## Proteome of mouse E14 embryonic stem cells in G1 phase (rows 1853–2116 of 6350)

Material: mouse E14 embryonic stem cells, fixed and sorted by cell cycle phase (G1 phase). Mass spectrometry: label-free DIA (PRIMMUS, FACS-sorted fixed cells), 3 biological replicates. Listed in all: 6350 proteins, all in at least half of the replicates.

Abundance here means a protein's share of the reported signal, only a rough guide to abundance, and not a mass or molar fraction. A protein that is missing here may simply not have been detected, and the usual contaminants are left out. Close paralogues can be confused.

- Yap1 (Transcriptional coactivator YAP1) | 63 ppm
- Thoc1 (THO complex subunit 1) | 63 ppm
- Ppp2r1b (Serine/threonine-protein phosphatase 2A 65 kDa regulatory subunit A beta isoform) | 63 ppm
- Pdk3 ([Pyruvate dehydrogenase (acetyl-transferring)] kinase isozyme 3, mitochondrial) | 63 ppm
- Iws1 (Protein IWS1 homolog) | 63 ppm
- Dlgap5 (Disks large-associated protein 5) | 63 ppm
- Pold3 (DNA polymerase delta subunit 3) | 63 ppm
- Pus7 (Pseudouridylate synthase 7 homolog) | 63 ppm
- Pex14 (Peroxisomal membrane protein PEX14) | 63 ppm
- Dctn3 (Dynactin subunit 3) | 63 ppm
- Gins1 (DNA replication complex GINS protein PSF1) | 63 ppm
- Adk (Adenosine kinase) | 63 ppm
- Scp2 (Sterol carrier protein 2) | 63 ppm
- Ssu72 (RNA polymerase II subunit A C-terminal domain phosphatase SSU72) | 63 ppm
- Pitpna (Phosphatidylinositol transfer protein alpha isoform) | 63 ppm
- Dlg1 (Disks large homolog 1) | 62 ppm
- Colgalt1 (Procollagen galactosyltransferase 1) | 62 ppm
- Smchd1 (Structural maintenance of chromosomes flexible hinge domain-containing protein 1) | 62 ppm
- Zc3hc1 (Zinc finger C3HC-type protein 1) | 62 ppm
- Noc4l (Nucleolar complex protein 4 homolog) | 62 ppm
- Tbrg4 (FAST kinase domain-containing protein 4) | 62 ppm
- Nrdc (Nardilysin) | 62 ppm
- Elp3 (Elongator complex protein 3) | 62 ppm
- Smap1 (Stromal membrane-associated protein 1) | 62 ppm
- Rexo4 (RNA exonuclease 4) | 62 ppm
- Ap3b1 (AP-3 complex subunit beta-1) | 62 ppm
- Cript (Cysteine-rich PDZ-binding protein) | 62 ppm
- Ncaph (Condensin complex subunit 2) | 62 ppm
- Cbl (E3 ubiquitin-protein ligase CBL) | 62 ppm
- Dpf2 (Zinc finger protein ubi-d4) | 62 ppm
- Adnp (Activity-dependent neuroprotector homeobox protein) | 62 ppm
- Ipo4 (Importin-4) | 62 ppm
- Wdhd1 (WD repeat and HMG-box DNA-binding protein 1) | 62 ppm
- Aqr (RNA helicase aquarius) | 62 ppm
- Tarbp2 (RISC-loading complex subunit TARBP2) | 62 ppm
- Faf2 (FAS-associated factor 2) | 62 ppm
- Ube2o ((E3-independent) E2 ubiquitin-conjugating enzyme UBE2O) | 62 ppm
- Dnajc21 (DnaJ homolog subfamily C member 21) | 62 ppm
- Kifc1 (Kinesin-like protein KIFC1) | 62 ppm
- Sntb2 (Beta-2-syntrophin) | 61 ppm
- Bcl7c (B-cell CLL/lymphoma 7 protein family member C) | 61 ppm
- Rcor2 (REST corepressor 2) | 61 ppm
- Timm23 (Mitochondrial import inner membrane translocase subunit Tim23) | 61 ppm
- Txndc5 (Thioredoxin domain-containing protein 5) | 61 ppm
- Cip2a (Protein CIP2A) | 61 ppm
- Mrps15 (Small ribosomal subunit protein uS15m) | 61 ppm
- Pdhx (Pyruvate dehydrogenase protein X component, mitochondrial) | 61 ppm
- Pycard (Apoptosis-associated speck-like protein containing a CARD) | 61 ppm
- Sucla2 (Succinate--CoA ligase [ADP-forming] subunit beta, mitochondrial) | 61 ppm
- Selenoh (Selenoprotein H) | 61 ppm
- Larp4b (La-related protein 4B) | 61 ppm
- Bub1 (Mitotic checkpoint serine/threonine-protein kinase BUB1) | 61 ppm
- Tanc2 (Protein TANC2) | 61 ppm
- Mrpl52 (Large ribosomal subunit protein mL52) | 61 ppm
- Serpinh1 (Serpin H1) | 61 ppm
- Gfpt1 (Glutamine--fructose-6-phosphate aminotransferase [isomerizing] 1) | 61 ppm
- Grsf1 (G-rich sequence factor 1) | 61 ppm
- Hsd17b11 (Estradiol 17-beta-dehydrogenase 11) | 61 ppm
- Sec23b (Protein transport protein Sec23B) | 61 ppm
- Cbr3 (Carbonyl reductase [NADPH] 3) | 61 ppm
- Ttc1 (Tetratricopeptide repeat protein 1) | 61 ppm
- Ccnk (Cyclin-K) | 61 ppm
- Agk (Acylglycerol kinase, mitochondrial) | 61 ppm
- Cpsf2 (Cleavage and polyadenylation specificity factor subunit 2) | 61 ppm
- Pole3 (DNA polymerase epsilon subunit 3) | 61 ppm
- Wnk1 (Serine/threonine-protein kinase WNK1) | 60 ppm
- Dnajc11 (DnaJ homolog subfamily C member 11) | 60 ppm
- Gsto1 (Glutathione S-transferase omega-1) | 60 ppm
- Sde2 (Splicing regulator SDE2) | 60 ppm
- LRWD1 (Leucine-rich repeat and WD repeat-containing protein 1) | 60 ppm
- Mcts1 (Malignant T-cell-amplified sequence 1) | 60 ppm
- Necap1 (Adaptin ear-binding coat-associated protein 1) | 60 ppm
- Cops7a (COP9 signalosome complex subunit 7a) | 60 ppm
- Ppp1r10 (Serine/threonine-protein phosphatase 1 regulatory subunit 10) | 60 ppm
- Mrpl39 (Large ribosomal subunit protein mL39) | 60 ppm
- Dcaf13 (DDB1- and CUL4-associated factor 13) | 60 ppm
- Atrx (Transcriptional regulator ATRX) | 60 ppm
- Mcl1 (Induced myeloid leukemia cell differentiation protein Mcl-1 homolog) | 60 ppm
- Tmx1 (Thioredoxin-related transmembrane protein 1) | 60 ppm
- Ptprf (Receptor-type tyrosine-protein phosphatase F) | 60 ppm
- Lgals1 (Galectin-1) | 60 ppm
- Smarcb1 (SWI/SNF-related matrix-associated actin-dependent regulator of chromatin subfamily B member 1) | 60 ppm
- Afg3l2 (Mitochondrial inner membrane m-AAA protease component AFG3L2) | 60 ppm
- Twf1 (Twinfilin-1) | 60 ppm
- Eif4a2 (Eukaryotic initiation factor 4A-II) | 60 ppm
- Mrps6 (Small ribosomal subunit protein bS6m) | 60 ppm
- Nol8 (Nucleolar protein 8) | 60 ppm
- Prpsap1 (Phosphoribosyl pyrophosphate synthase-associated protein 1) | 60 ppm
- Gon4l (GON-4-like protein) | 60 ppm
- Nae1 (NEDD8-activating enzyme E1 regulatory subunit) | 60 ppm
- Arf6 (ADP-ribosylation factor 6) | 59 ppm
- Pola1 (DNA polymerase alpha catalytic subunit) | 59 ppm
- Timeless (Protein timeless homolog) | 59 ppm
- Naa40 (N-alpha-acetyltransferase 40) | 59 ppm
- Vamp3 (Vesicle-associated membrane protein 3) | 59 ppm
- Synpo2l (Synaptopodin 2-like protein) | 59 ppm, seen in 2 of 3
- Wasf2 (Actin-binding protein WASF2) | 59 ppm
- Nip7 (60S ribosome subunit biogenesis protein NIP7 homolog) | 59 ppm
- Orc3 (Origin recognition complex subunit 3) | 59 ppm
- Fanci (Fanconi anemia group I protein homolog) | 59 ppm
- Pipox (Peroxisomal sarcosine oxidase) | 59 ppm
- Isyna1 (Inositol-3-phosphate synthase 1) | 59 ppm
- Mrpl43 (Large ribosomal subunit protein mL43) | 59 ppm
- Chek1 (Serine/threonine-protein kinase Chk1) | 59 ppm
- Kdm3a (Lysine-specific demethylase 3A) | 59 ppm
- Tet1 (Methylcytosine dioxygenase TET1) | 59 ppm
- Otud4 (OTU domain-containing protein 4) | 59 ppm
- Wdr55 (WD repeat-containing protein 55) | 59 ppm
- Ubqln4 (Ubiquilin-4) | 59 ppm
- Tsfm (Elongation factor Ts, mitochondrial) | 59 ppm
- Mri1 (Methylthioribose-1-phosphate isomerase) | 59 ppm
- Coil (Coilin) | 58 ppm
- Tmx3 (Protein disulfide-isomerase TMX3) | 58 ppm
- Pald1 (Paladin) | 58 ppm
- Tial1 (Nucleolysin TIAR) | 58 ppm
- Dhrs7b (Dehydrogenase/reductase SDR family member 7B) | 58 ppm
- Pmm1 (Phosphomannomutase 1) | 58 ppm
- Cenpv (Centromere protein V) | 58 ppm
- Ect2 (Protein ECT2) | 58 ppm
- Mfap1a/Mfap1b (Microfibrillar-associated protein 1A) | 58 ppm
- Atp6v1h (V-type proton ATPase subunit H) | 58 ppm
- Mrpl41 (Large ribosomal subunit protein mL41) | 58 ppm
- Cdc23 (Cell division cycle protein 23 homolog) | 58 ppm
- Smpd4 (Sphingomyelin phosphodiesterase 4) | 58 ppm
- Map2k2 (Dual specificity mitogen-activated protein kinase kinase 2) | 58 ppm
- Dbr1 (Lariat debranching enzyme) | 58 ppm
- Urod (Uroporphyrinogen decarboxylase) | 58 ppm
- Prep (Prolyl endopeptidase) | 58 ppm
- Uimc1 (BRCA1-A complex subunit RAP80) | 58 ppm
- Psme4 (Proteasome activator complex subunit 4) | 58 ppm
- Snx27 (Sorting nexin-27) | 57 ppm
- Gstm1 (Glutathione S-transferase Mu 1) | 57 ppm
- Srprb (Signal recognition particle receptor subunit beta) | 57 ppm
- Cpsf3 (Cleavage and polyadenylation specificity factor subunit 3) | 57 ppm
- Sptlc2 (Serine palmitoyltransferase 2) | 57 ppm
- Tm9sf2 (Transmembrane 9 superfamily member 2) | 57 ppm
- Pycr3 (Pyrroline-5-carboxylate reductase 3) | 57 ppm
- Exosc2 (Exosome complex component RRP4) | 57 ppm
- Hmgcl (Hydroxymethylglutaryl-CoA lyase, mitochondrial) | 57 ppm
- Abt1 (Activator of basal transcription 1) | 57 ppm
- Ccdc12 (Coiled-coil domain-containing protein 12) | 57 ppm
- Smap (Small acidic protein) | 57 ppm
- Mnat1 (CDK-activating kinase assembly factor MAT1) | 57 ppm
- Ppip5k2 (Inositol hexakisphosphate and diphosphoinositol-pentakisphosphate kinase 2) | 57 ppm
- Hypk (Huntingtin-interacting protein K) | 57 ppm
- Ecd (Protein ecdysoneless homolog) | 57 ppm
- Trnt1 (CCA tRNA nucleotidyltransferase 1, mitochondrial) | 57 ppm
- Nptn (Neuroplastin) | 57 ppm
- Brox (BRO1 domain-containing protein BROX) | 57 ppm
- Clic4 (Chloride intracellular channel protein 4) | 57 ppm
- Prim1 (DNA primase small subunit) | 57 ppm
- Sox2 (Transcription factor SOX-2) | 57 ppm
- Kif22 (Kinesin-like protein KIF22) | 57 ppm
- Gsk3b (Glycogen synthase kinase-3 beta) | 56 ppm
- Nemf (Ribosome quality control complex subunit NEMF) | 56 ppm
- Cpne1 (Copine-1) | 56 ppm
- Prmt3 (Protein arginine N-methyltransferase 3) | 56 ppm
- Polr1d (DNA-directed RNA polymerases I and III subunit RPAC2) | 56 ppm
- Slc16a1 (Monocarboxylate transporter 1) | 56 ppm
- Tma7 (Translation machinery-associated protein 7) | 56 ppm
- Lamtor3 (Ragulator complex protein LAMTOR3) | 56 ppm
- Kntc1 (Kinetochore-associated protein 1) | 56 ppm
- Abcc4 (ATP-binding cassette sub-family C member 4) | 56 ppm
- Pias4 (E3 SUMO-protein ligase PIAS4) | 56 ppm
- Tpd52 (Tumor protein D52) | 56 ppm
- Cdh1 (Cadherin-1) | 56 ppm
- Efl1 (Elongation factor-like GTPase 1) | 56 ppm
- Lcp1 (Plastin-2) | 56 ppm
- Mafg (Transcription factor MafG) | 56 ppm
- Myo18a (Unconventional myosin-XVIIIa) | 56 ppm
- Mia2 (Melanoma inhibitory activity protein 2) | 56 ppm
- Cnot10 (CCR4-NOT transcription complex subunit 10) | 56 ppm
- Ier3ip1 (Immediate early response 3-interacting protein 1) | 56 ppm
- Pdcl3 (Phosducin-like protein 3) | 56 ppm
- Exosc10 (Exosome complex component 10) | 56 ppm
- Bud31 (Protein BUD31 homolog) | 56 ppm
- Cyb5r1 (NADH-cytochrome b5 reductase 1) | 56 ppm
- Guk1 (Guanylate kinase) | 56 ppm
- Ap3d1 (AP-3 complex subunit delta-1) | 56 ppm
- Me2 (NAD-dependent malic enzyme, mitochondrial) | 56 ppm
- Ftl1 (Ferritin light chain 1) | 56 ppm
- Ythdf2 (YTH domain-containing family protein 2) | 56 ppm
- Samhd1 (Deoxynucleoside triphosphate triphosphohydrolase SAMHD1) | 56 ppm
- Zscan10 (Zinc finger and SCAN domain-containing protein 10) | 56 ppm
- Rprd1b (Regulation of nuclear pre-mRNA domain-containing protein 1B) | 56 ppm
- Spry4 (Protein sprouty homolog 4) | 56 ppm
- Ung (Uracil-DNA glycosylase) | 56 ppm
- Glg1 (Golgi apparatus protein 1) | 55 ppm
- Grm1 (Metabotropic glutamate receptor 1) | 55 ppm
- Chmp5 (Charged multivesicular body protein 5) | 55 ppm
- Sirt1 (NAD-dependent protein deacetylase sirtuin-1) | 55 ppm
- Pcmt1 (Protein-L-isoaspartate(D-aspartate) O-methyltransferase) | 55 ppm
- S100a10 (Protein S100-A10) | 55 ppm
- Rpap1 (RNA polymerase II-associated protein 1) | 55 ppm
- Ca2 (Carbonic anhydrase 2) | 55 ppm
- Lamtor1 (Ragulator complex protein LAMTOR1) | 55 ppm
- Ubr7 (Putative E3 ubiquitin-protein ligase UBR7) | 55 ppm
- Wdr75 (WD repeat-containing protein 75) | 55 ppm
- Mettl2 (tRNA N(3)-cytidine methyltransferase METTL2) | 55 ppm
- Dmap1 (DNA methyltransferase 1-associated protein 1) | 55 ppm
- Dnajc3 (DnaJ homolog subfamily C member 3) | 55 ppm
- Psrc1 (Proline/serine-rich coiled-coil protein 1) | 55 ppm
- Acat2 (Acetyl-CoA acetyltransferase, cytosolic) | 55 ppm
- Nol7 (U3 small nucleolar RNA-associated protein NOL7) | 55 ppm
- Med17 (Mediator of RNA polymerase II transcription subunit 17) | 55 ppm
- Uba3 (NEDD8-activating enzyme E1 catalytic subunit) | 55 ppm
- Orc2 (Origin recognition complex subunit 2) | 55 ppm
- Ubl7 (Ubiquitin-like protein 7) | 55 ppm
- Lamp1 (Lysosome-associated membrane glycoprotein 1) | 55 ppm
- Smn1 (Survival motor neuron protein) | 55 ppm
- Dbnl (Drebrin-like protein) | 55 ppm
- Casp3 (Caspase-3) | 55 ppm
- Ranbp3 (Ran-binding protein 3) | 55 ppm
- Hps6 (BLOC-2 complex member HPS6) | 55 ppm
- Sec13 (Protein SEC13 homolog) | 55 ppm
- Helb (DNA helicase B) | 55 ppm
- Ercc6l (DNA excision repair protein ERCC-6-like) | 55 ppm
- Pafah1b2 (Platelet-activating factor acetylhydrolase IB subunit alpha2) | 55 ppm
- Mest (Mesoderm-specific transcript protein) | 55 ppm
- Syf2 (Pre-mRNA-splicing factor SYF2) | 54 ppm
- Ints3 (Integrator complex subunit 3) | 54 ppm
- Mix23 (Protein MIX23) | 54 ppm
- Hm13 (Signal peptide peptidase) | 54 ppm
- Nusap1 (Nucleolar and spindle-associated protein 1) | 54 ppm
- Isy1 (Pre-mRNA-splicing factor ISY1 homolog) | 54 ppm
- Wipf2 (WAS/WASL-interacting protein family member 2) | 54 ppm
- Mesd (LRP chaperone MESD) | 54 ppm
- Skic2 (Superkiller complex protein 2) | 54 ppm
- Atp6v1d (V-type proton ATPase subunit D) | 54 ppm
- Srpk2 (SRSF protein kinase 2) | 54 ppm
- Chtf18 (Chromosome transmission fidelity protein 18 homolog) | 54 ppm
- Trip13 (Pachytene checkpoint protein 2 homolog) | 54 ppm
- Naa20 (N-alpha-acetyltransferase 20) | 54 ppm
- Rpap3 (RNA polymerase II-associated protein 3) | 54 ppm
- Emc7 (Endoplasmic reticulum membrane protein complex subunit 7) | 54 ppm
- Ociad1 (OCIA domain-containing protein 1) | 54 ppm
- Spc25 (Kinetochore protein Spc25) | 54 ppm
- Clptm1 (Putative lipid scramblase CLPTM1) | 54 ppm
- Rab5a (Ras-related protein Rab-5A) | 54 ppm
- Hgh1 (Protein HGH1 homolog) | 54 ppm
- Nudcd3 (NudC domain-containing protein 3) | 54 ppm
- Dock6 (Dedicator of cytokinesis protein 6) | 54 ppm
- Hnrnpll (Heterogeneous nuclear ribonucleoprotein L-like) | 54 ppm
- Toe1 (Target of EGR1 protein 1) | 54 ppm
- Elac2 (Zinc phosphodiesterase ELAC protein 2) | 54 ppm
- Rras2 (Ras-related protein R-Ras2) | 54 ppm
- Eml2 (Echinoderm microtubule-associated protein-like 2) | 54 ppm
- Ndufb8 (NADH dehydrogenase [ubiquinone] 1 beta subcomplex subunit 8, mitochondrial) | 54 ppm
- Atp5mj (ATP synthase F(0) complex subunit j, mitochondrial) | 54 ppm
- Dhx36 (ATP-dependent DNA/RNA helicase DHX36) | 54 ppm
- Cep55 (Centrosomal protein of 55 kDa) | 54 ppm
- Cnot11 (CCR4-NOT transcription complex subunit 11) | 54 ppm
- Ncoa3 (Nuclear receptor coactivator 3) | 54 ppm
- Pc (Pyruvate carboxylase, mitochondrial) | 54 ppm
- Fpgs (Folylpolyglutamate synthase, mitochondrial) | 54 ppm
- Stt3b (Dolichyl-diphosphooligosaccharide--protein glycosyltransferase subunit STT3B) | 53 ppm
- Ddx51 (ATP-dependent RNA helicase DDX51) | 53 ppm
- Mrpl20 (Large ribosomal subunit protein bL20m) | 53 ppm
- Ndufa7 (NADH dehydrogenase [ubiquinone] 1 alpha subcomplex subunit 7) | 53 ppm
- Znf598 (E3 ubiquitin-protein ligase ZNF598) | 53 ppm
- Mms19 (MMS19 nucleotide excision repair protein homolog) | 53 ppm
- Plekha7 (Pleckstrin homology domain-containing family A member 7) | 53 ppm
- Ngdn (Neuroguidin) | 53 ppm
- Zc3h18 (Zinc finger CCCH domain-containing protein 18) | 53 ppm